**RMND5B E3 ubiquitin-protein transferase RMND5B, Homo sapiens [Q96G75]**

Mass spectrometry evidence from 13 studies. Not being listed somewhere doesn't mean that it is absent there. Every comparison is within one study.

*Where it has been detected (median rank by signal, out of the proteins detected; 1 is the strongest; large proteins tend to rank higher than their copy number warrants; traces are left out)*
  sperm  #4000 of 6800 (2 studies, 3300 to 4600)
  embryonic stem cells  #4600 of 9000 (1 study)
  HCT116 cells  #5900 of 9000 (1 study)
  A375 cells  #6000 of 9000 (1 study)
  foreskin fibroblasts  #6200 of 9000 (1 study)
  induced pluripotent stem cells  #6500 of 9600 (1 study)
  embryoid bodies  #6700 of 9500 (1 study)

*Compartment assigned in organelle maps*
  nucleus (UniProt gives cytoplasm and cytosol)  NCI-H1975 cells, NCI-H2009 cells

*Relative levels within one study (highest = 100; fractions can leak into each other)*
  T47D cells 100, HCC38 cells 99, MCF7 cells 92, BT-20 cells 80, down to HCC1143 cells 44
  embryonic stem cells 100, embryoid bodies 85, foreskin fibroblasts 50
  CCRF-SB cells 100, REH cells 73, KARPAS-45 cells 73, HPB-ALL cells 57, down to P30-OHKUBO cells 22

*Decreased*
  influenza A virus infection (18 h) vs mock, in human A549 cells: quantified only in mock (n=3)
  replicative senescent vs proliferative, in NP-40-insoluble fraction of human IMR90 lung fibroblasts: 1.6× (n=4)
  compound T (48 h) vs DMSO, in human NCI-H660 cells: 1.6× (n=3)
  RMC-7977 (168 h) vs DMSO, in human PANC-1 pancreatic cancer cells: 1.7× (n=3)
  differentiation for 10 days vs undifferentiated, wild type, in human SH-SY5Y neuroblastoma cells: 2.7× (n=3)

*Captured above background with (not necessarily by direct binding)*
  3xFLAG-UBE2H WT pull-down vs mock, in anti-FLAG pull-downs from human HEK293 cells: 8.6× (n=3)

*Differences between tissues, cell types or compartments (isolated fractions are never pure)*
  foreskin fibroblasts vs H9 embryonic stem cells, in Homo sapiens: 2× lower (n=3)